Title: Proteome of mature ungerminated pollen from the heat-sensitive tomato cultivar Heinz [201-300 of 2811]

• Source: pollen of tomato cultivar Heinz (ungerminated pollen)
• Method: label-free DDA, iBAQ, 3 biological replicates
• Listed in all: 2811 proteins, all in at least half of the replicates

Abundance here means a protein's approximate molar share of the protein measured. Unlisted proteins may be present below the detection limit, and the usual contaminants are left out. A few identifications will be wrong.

Rank	Gene or accession	Description	Matched species	Share (ppm)	Detected in
201	Solyc02g085350.4.1Succinatedehydrogenase	Solyc02g085350.4.1 Succinate dehydrogenase [ubiquinone] flavoprotein subunit, mitochondrial (AHRD V3.3 *** A0A2G3D7Q7_CAPCH)		1200	3/3
202	A0A2G3AYC3	Solyc01g008330.5.1 Biotin carboxylase (AHRD V3.11 *** tr		1200	3/3
203	A0A200PUP4	Solyc12g056100.3.1 Ubiquitin-conjugating enzyme (AHRD V3.3 *** A0A200PUP4_9MAGN)	Macleaya cordata	1100	2/3
204	Solyc03g118750.4.1phosphoethanolamineN-m	Solyc03g118750.4.1 phosphoethanolamine N-methyltransferase		1100	3/3
205	PGPS/D8	Solyc10g045580.1.1 Cytochrome c oxidase subunit 5C (AHRD V3.3 *** Q9ZTN1_PETHY)	Petunia hybrida	1100	2/3
206	G5DXR5	Solyc04g011400.3.1 UDP-glucuronic acid decarboxylase (AHRD V3.3 *** G5DXR5_SILLA)	Silene latifolia	1100	3/3
207	LOC100282202	Solyc03g083520.4.1 Calmodulin (AHRD V3.3 *** B6T4U8_MAIZE)	Zea mays	1100	3/3
208	T459_29003	Solyc05g056390.2.1 10 kDa chaperonin (AHRD V3.3 *** A0A1U8F6X5_CAPAN)	Capsicum annuum	1100	3/3
209	BVC80_289g29	Solyc12g014240.4.1 Pollen Ole e 1 allergen/extensin (AHRD V3.11 *** tr	Macleaya cordata	1100	3/3
210	Solyc10g007270.4.1PollenallergenOlee.1	Solyc10g007270.4.1 Pollen allergen Ole e.1		1100	3/3
211	Solyc11g068510.2.1copperionbindingprotei	Solyc11g068510.2.1 copper ion binding protein (AHRD V3.3 *** AT2G27730.4)		1100	3/3
212	Solyc09g009930.2.1Unknownprotein	Solyc09g009930.2.1 Unknown protein		1100	3/3
213	Solyc01g067740.3.1Superoxidedismutase[Cu	Solyc01g067740.3.1 Superoxide dismutase		1100	3/3
214	MPP	Solyc02g088700.4.1 Mitochondrial processing peptidase (AHRD V3.3 *** Q41444_SOLTU)	Solanum lycopersicum	1100	3/3
215	At3g36659	Solyc01g059940.2.1 Plant invertase/pectin methylesterase inhibitor superfamily protein (AHRD V3.3 *-* F4JC28_ARATH)	Arabidopsis thaliana	1100	3/3
216	CQW23_01666	Solyc01g009100.5.1 60S ribosomal protein L30 (AHRD V3.11 *-* tr	Capsicum baccatum	1100	2/3
217	B6SJA0	Solyc05g053670.3.1 60S ribosomal protein L13a (AHRD V3.3 *** B6SJA0_MAIZE)	Zea mays	1100	3/3
218	Solyc06g066440.3.1hexokinase2	Solyc06g066440.3.1 hexokinase 2		1100	3/3
219	T459_10596	Solyc03g117490.5.1 Glycerol kinase (AHRD V3.11 *** tr	Capsicum annuum	1100	3/3
220	Solyc12g042850.2.1lateembryogenesisabund	Solyc12g042850.2.1 late embryogenesis abundant protein 2-like (AHRD V3.3 --* XP_021298725.1)		1100	3/3
221	A0A2G3DBH4	Solyc08g080170.3.1 3-hydroxy-3-methylglutaryl coenzyme A synthase (AHRD V3.3 *** A0A2G3DBH4_CAPCH)		1100	3/3
222	RGP-3	Solyc05g053780.4.1 RNA binding protein (AHRD V3.3 *** O23793_NICSY)	Nicotiana sylvestris	1100	3/3
223	BVC80_9051g10	Solyc05g050970.5.1 Transketolase (AHRD V3.11 *** tr	Macleaya cordata	1000	3/3
224	A0A2G3B0P8	Solyc05g055640.4.1 60S ribosomal protein L38 (AHRD V3.3 *** A0A2G3B0P8_CAPCH)		1000	3/3
225	T459_04546	Solyc03g044000.1.1 60S ribosomal protein L26 (AHRD V3.3 *** A0A1U8FHZ3_CAPAN)	Capsicum annuum	1000	3/3
226	CQW23_15293	Solyc06g068960.1.1 Calcium-binding allergen Ole e 8 (AHRD V3.3 *** A0A2G2WLM3_CAPBA)	Capsicum baccatum	1000	3/3
227	A0A1Q3CAG2	Solyc02g094440.4.1 Translocon-associated protein subunit beta (AHRD V3.3 *** A0A1Q3CAG2_CEPFO),Pfam:PF05753	Cephalotus follicularis	1000	2/3
228	NbTCTP	Solyc01g099780.3.1 Translationally controlled tumor protein (AHRD V3.3 *** U3SXQ9_NICBE)	Nicotiana benthamiana	1000	3/3
229	A0A2G3CLB1	Solyc06g064630.3.1 Ribosomal protein L15 (AHRD V3.3 *** A0A2G3CLB1_CAPCH)		1000	3/3
230	KFL_004170070	Solyc03g078570.3.1 Rab family GTPase (AHRD V3.3 *** A0A1Y1IFP9_KLENI)	Klebsormidium nitens	1000	2/3
231	nsatp2.3.1	Solyc02g091130.3.1 ATP synthase subunit beta (AHRD V3.3 *** Q9ZR78_NICSY)	Nicotiana sylvestris	1000	3/3
232	CQW23_11067	Solyc04g082460.4.1 Catalase (AHRD V3.3 *** A0A2G2X1I6_CAPBA)	Capsicum baccatum	1000	3/3
233	A0A2G3C780	Solyc04g150158.1.1 40S ribosomal protein S15a (AHRD V3.3 *** A0A2G3C780_CAPCH)		980	3/3
234	A0A2G2VEQ4	Solyc11g006690.1.1 40S ribosomal protein S17 (AHRD V3.3 *** A0A2G2VEQ4_CAPBA)	Capsicum baccatum	970	3/3
235	PFP-BETA	Solyc07g049280.3.1 Pyrophosphate--fructose 6-phosphate 1-phosphotransferase subunit beta (AHRD V3.3 *** A0A2G2Z2T1_CAPAN)	Capsicum annuum	970	3/3
236	T459_32868	Solyc06g071720.1.1 60S ribosomal protein L27a (AHRD V3.3 *** A0A1U8H4G8_CAPAN)	Capsicum annuum	970	3/3
237	A0A1U8HB42	Solyc05g007560.3.1 60S ribosomal protein L34 (AHRD V3.3 *** A0A1U8HB42_CAPAN)	Capsicum annuum	960	3/3
238	A0A2G2WBT5	Solyc07g044840.3.1 2,3-bisphosphoglycerate-independent phosphoglycerate mutase (AHRD V3.3 *** A0A2G2WBT5_CAPBA)	Capsicum baccatum	960	3/3
239	A0A1U8FJI2	Solyc09g091520.2.1 60S acidic ribosomal protein P0 (AHRD V3.3 *** A0A2G3CRU5_CAPCH)	Capsicum annuum	950	3/3
240	CTI12_AA172900	Solyc04g064510.3.1 RAB GTPase (AHRD V3.3 *** A0A2U1PC99_ARTAN)	Artemisia annua	950	2/3
241	CQW23_12762	Solyc05g052120.5.1 Pectinesterase (AHRD V3.11 *** tr	Capsicum baccatum	940	3/3
242	Solyc05g053300.3.1dihydrolipoamidedehydr	Solyc05g053300.3.1 dihydrolipoamide dehydrogenase precursor		930	3/3
243	GBP	Solyc01g100350.3.1 GTP-binding protein (AHRD V3.3 *** Q9SDK4_ORYSJ)	Oryza sativa	930	2/3
244	A0A2G3BP86	Solyc12g009840.2.1 Pyrophosphate-energized vacuolar membrane proton pump (AHRD V3.3 *** A0A2G3BP86_CAPCH)		920	3/3
245	A0A2G3AAA7	Solyc04g081090.3.1 V-type proton ATPase proteolipid subunit (AHRD V3.3 *** A0A2G3AAA7_CAPAN)	Capsicum annuum	920	3/3
246	A0A1U8FRG6	Solyc02g094470.3.1 Phosphate carrier protein, mitochondrial (AHRD V3.3 *** A0A1U8FRG6_CAPAN)	Capsicum annuum	910	3/3
247	Solyc12g015880.2.1Heatshockprotein90-1	Solyc12g015880.2.1 Heat shock protein 90-1		910	3/3
248	LOC109005829	Solyc06g007670.4.1 60S ribosomal protein L5-like (AHRD V3.3 *** A0A2I4G950_9ROSI)	Juglans regia	910	3/3
249	CQW23_15208	Solyc06g068710.3.1 40S ribosomal protein S27 (AHRD V3.3 *** A0A2G2WLL6_CAPBA)	Capsicum baccatum	900	2/3
250	KFL_003670030	Solyc04g040180.3.1 S-adenosyl-L-methionine-dependent methyltransferases superfamily protein (AHRD V3.3 *** A0A1Y1ICE6_KLENI)	Klebsormidium nitens	890	3/3
251	KFL_010920020	Solyc07g043550.3.1 UDP-glucose 4-epimerase (AHRD V3.3 *** A0A1Y1ITM0_KLENI)	Klebsormidium nitens	890	3/3
252	T459_23235	Solyc05g052110.3.1 Pectinesterase (AHRD V3.3 *** A0A1U8GZ07_CAPAN)	Capsicum annuum	880	3/3
253	A0A2G3ANK1	Solyc08g006295.1.1 fasciclin-like arabinogalactan protein 3 (AHRD V3.3 *** A0A2G3ANK1_CAPAN)		880	3/3
254	Solyc06g010060.1.1Proteintransportprotei	Solyc06g010060.1.1 Protein transport protein Sec.1		850	3/3
255	CFOL_v3_29403	Solyc01g109540.4.1 Coatomer subunit gamma (AHRD V3.3 *** A0A1Q3D0F6_CEPFO)	Cephalotus follicularis	850	3/3
256	BVC80_8649g5	Solyc06g050590.3.1 Biotin/lipoyl attachment (AHRD V3.3 *** A0A200QBF2_9MAGN)	Macleaya cordata	850	3/3
257	BVC80_1837g135	Solyc06g068700.4.1 Calreticulin/calnexin (AHRD V3.3 *** A0A200R3N5_9MAGN)	Macleaya cordata	840	3/3
258	CTI12_AA399300	Solyc08g013740.4.1 S-adenosyl-L-methionine-dependent methyltransferases superfamily protein (AHRD V3.3 *** A0A2U1MB89_ARTAN)	Artemisia annua	840	3/3
259	D9I9X9	Solyc10g084660.2.1 Actin-depolymerizing factor (AHRD V3.3 *** D9I9X9_HEVBR)	Hevea brasiliensis	840	3/3
260	A0A2G3D4E0	Solyc02g070310.3.1 60S ribosomal protein L32 (AHRD V3.3 *** A0A2G3D4E0_CAPCH)		820	3/3
261	Q2VCJ5	Solyc08g074240.3.1 40S ribosomal protein S6 (AHRD V3.3 *** Q2VCJ5_SOLTU)	Solanum lycopersicum	820	3/3
262	CTI12_AA501940	Solyc03g111230.4.1 60S ribosomal protein L17 (AHRD V3.3 *** A0A2U1LCZ6_ARTAN)	Artemisia annua	810	3/3
263	T459_10368	Solyc03g115360.3.1 40S ribosomal protein S19 (AHRD V3.3 *** A0A1U8G3N2_CAPAN)	Capsicum annuum	810	3/3
264	A0A2G3CBN4	Solyc06g076970.4.1 Peptidyl-prolyl cis-trans isomerase (AHRD V3.11 *** tr		800	3/3
265	Solyc12g044910.2.1copz2nonclathrincoatpr	Solyc12g044910.2.1 copz2 nonclathrin coat protein zeta2-COP		780	3/3
266	Y958_20265	Solyc11g011470.2.1 NADH-quinone oxidoreductase (AHRD V3.3 *** A0A248JWT1_9PROT)	Nitrospirillum viridazoti	780	3/3
267	LOC109014351	Solyc06g082870.4.1 60S ribosomal protein L5 (AHRD V3.3 *** A0A2I4H863_9ROSI)	Juglans regia	780	3/3
268	A0A2G3BCA8	Solyc10g005510.3.1 Glyceraldehyde-3-phosphate dehydrogenase (AHRD V3.3 *** A0A2G3BCA8_CAPCH)		770	3/3
269	Solyc12g015860.2.1farnesylpyrophosphates	Solyc12g015860.2.1 farnesyl pyrophosphate synthase		770	3/3
270	CQW23_19335	Solyc08g041870.3.1 Aspartate aminotransferase (AHRD V3.3 *** A0A2G2W5G8_CAPBA)	Capsicum baccatum	770	3/3
271	Os10g0462900	Solyc05g053470.3.1 60 kDa chaperonin (AHRD V3.3 *** Q8H903_ORYSJ)	Oryza sativa	770	3/3
272	B6UF31	Solyc04g074550.4.1 Cytochrome c oxidase subunit (AHRD V3.3 *-* B6UF31_MAIZE)	Zea mays	760	3/3
273	Solyc06g076370.4.1low-temperature-induce	Solyc06g076370.4.1 low-temperature-induced protein (AHRD V3.3 *** AT3G46750.1)		750	3/3
274	A0A2G3CUV3	Solyc03g078290.3.1 40S ribosomal protein S18 (AHRD V3.3 *** A0A2G3CUV3_CAPCH)		750	3/3
275	Solyc06g007540.3.1Cytochromeb-.1	Solyc06g007540.3.1 Cytochrome b-.1		750	2/3
276	A0A2G3BIP6	Solyc09g008840.5.1 Pyruvate kinase (AHRD V3.11 *** tr		750	3/3
277	A0A2G3B009	Solyc11g012110.2.1 60S ribosomal protein L6 (AHRD V3.3 *** A0A2G3B009_CAPCH)		740	3/3
278	T459_29403	Solyc11g008870.2.1 Methylenetetrahydrofolate reductase (AHRD V3.3 *** A0A1U8F633_CAPAN)	Capsicum annuum	740	3/3
279	D9U856	Solyc07g045350.4.1 Acetyl-CoA C-acetyltransferase (AHRD V3.3 *** D9U856_BACMN)	Bacopa monnieri	740	3/3
280	CQW23_20411	Solyc01g103480.3.1 Coatomer subunit delta (AHRD V3.3 *** A0A2G2W8M4_CAPBA)	Capsicum baccatum	730	3/3
281	T459_33318	Solyc01g098000.3.1 Elongation factor 1-delta (AHRD V3.3 *** A0A2G2XZA6_CAPAN)	Capsicum annuum	730	3/3
282	A0A2G3BR90	Solyc01g005560.3.1 Isocitrate dehydrogenase		730	3/3
283	A8IJQ4	Solyc10g086020.4.1 Ribosomal protein S23 (AHRD V3.11 *** tr	Chlamydomonas reinhardtii	730	2/3
284	Solyc10g007480.4.1trifunctionalUDP-gluco	Solyc10g007480.4.1 trifunctional UDP-glucose 4,6-dehydratase/UDP-4-keto-6-deoxy-D-glucose 3,5-epimerase/UDP-4-keto-L-rhamnose-reductase RH.1		730	3/3
285	CQW23_20951	Solyc01g109410.4.1 Dolichyl-diphosphooligosaccharide--protein glycosyltransferase 48 kDa subunit (AHRD V3.3 *** A0A2G2WA56_CAPBA)	Capsicum baccatum	730	3/3
286	T459_18710	Solyc07g006790.3.1 Acetyltransferase component of pyruvate dehydrogenase complex (AHRD V3.3 *** A0A1U8HER3_CAPAN)	Capsicum annuum	720	3/3
287	T459_12847	Solyc04g076790.3.1 Serine hydroxymethyltransferase (AHRD V3.3 *** A0A2G2ZR28_CAPAN)	Capsicum annuum	720	3/3
288	A0A172MJZ4	Solyc09g009720.3.1 Ubiquitin conjugating enzyme (AHRD V3.11 *** tr	Paeonia suffruticosa	720	3/3
289	CQW23_13513	Solyc06g009210.5.1 Ribosomal protein L19 (AHRD V3.11 *** tr	Capsicum baccatum	720	3/3
290	RAN	Solyc05g053940.3.1 Ras-related small GTP-binding protein (AHRD V3.3 *** A0A1Y0K2B8_9ROSI)	Hibiscus cannabinus	720	3/3
291	CQW23_28991	Solyc12g096220.2.1 Rop guanine nucleotide exchange factor 14 (AHRD V3.3 *** A0A2G2VI54_CAPBA)	Capsicum baccatum	720	3/3
292	Solyc09g009020.3.1enolase	Solyc09g009020.3.1 enolase		710	3/3
293	CFOL_v3_22902	Solyc08g016580.1.1 DUF538 domain-containing protein (AHRD V3.3 *** A0A1Q3CGV0_CEPFO)	Cephalotus follicularis	700	3/3
294	B6TFF6	Solyc10g078740.2.1 Enoyl-[acyl-carrier-protein] reductase	Zea mays	700	3/3
295	T459_00544	Solyc08g079080.6.1 Acid beta-fructofuranosidase (AHRD V3.11 *** tr	Capsicum annuum	700	3/3
296	CTI12_AA343150	Solyc11g005880.2.1 NADH-ubiquinone oxidoreductase-related protein (AHRD V3.3 *** A0A2U1MTF0_ARTAN)	Artemisia annua	700	2/3
297	CQW23_21946	Solyc10g084350.2.1 60S ribosomal protein L4 (AHRD V3.3 *** A0A2G2VZK1_CAPBA)	Capsicum baccatum	700	3/3
298	CTI12_AA046280	Solyc01g009240.4.1 Glycosyl hydrolase family protein (AHRD V3.3 *** A0A2U1QCD6_ARTAN)	Artemisia annua	690	3/3
299	A0A2G3C8J0	Solyc06g063090.4.1 Alanine aminotransferase 2 (AHRD V3.3 *** A0A2G3C8J0_CAPCH)		690	3/3
300	Solyc05g055760.3.1isopentenyldiphosphate	Solyc05g055760.3.1 isopentenyl diphosphate isomerase		690	3/3